## Mal-A4 – Alpha-glucosidase, Drosophila melanogaster

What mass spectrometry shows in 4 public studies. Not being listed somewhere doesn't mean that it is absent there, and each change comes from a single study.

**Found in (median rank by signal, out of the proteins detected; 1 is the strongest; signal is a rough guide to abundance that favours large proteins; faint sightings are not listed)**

whole body | rank 3300 of 4900 (2 studies, 2000 to 4500)

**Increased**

whole third instar Drosophila melanogaster larvae; heterozygous atg2 mutation vs mtDNA mutator alone: 3.9× (n=4)
whole third instar Drosophila melanogaster larvae; heterozygous dilp1 mutation vs mtDNA mutator alone: 5.2× (n=4)
whole third instar Drosophila melanogaster larvae; heterozygous tim14 mutation vs mtDNA mutator alone: 6.7× (n=4)

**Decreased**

dissected guts of adult male Drosophila melanogaster; P. entomophila infection (6 h) vs uninfected: 3.8× (n=5)
dissected guts of adult male Drosophila melanogaster; P. entomophila infection (16 h) vs uninfected: 8.1× (n=5)
dissected guts of adult female Drosophila melanogaster; P. entomophila infection (16 h) vs uninfected: 8.7× (n=5)